Increased recombination centers protein 6 (CELE_Y71F9AL.12) in Caenorhabditis elegans

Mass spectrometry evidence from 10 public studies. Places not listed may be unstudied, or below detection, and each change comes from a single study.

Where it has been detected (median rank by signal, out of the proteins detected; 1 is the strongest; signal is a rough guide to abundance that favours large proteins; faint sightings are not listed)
  young adult; no. 1800 of 5400 (1 study)
  whole organism; no. 2200 of 5100 (3 studies, 1700 to 2500)
  whole animal; no. 3000 of 5200 (2 studies, 2600 to 3300)
  whole body; no. 3000 of 5100 (4 studies, 1400 to 3100)

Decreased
  day 5 vs day 1 of adulthood, wild type — whole adult C. elegans worms — 2.8× (n=4)